Neuroblastoma amplified sequence (NBAS), Chlorocebus sabaeus [A0A0D9R5C0]

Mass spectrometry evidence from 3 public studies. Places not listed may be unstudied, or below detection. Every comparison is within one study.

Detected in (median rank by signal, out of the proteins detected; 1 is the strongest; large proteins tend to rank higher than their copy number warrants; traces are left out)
Vero E6 cells	no. 2200 of 5100 (2 studies, 1800 to 2600)
Vero E6 cells (Chlorocebus sabaeus with Severe acute respiratory syndrome coronavirus 2)	no. 2300 of 5200 (2 studies, 2000 to 2500)
COS-7 cells	no. 5000 of 7900 (1 study)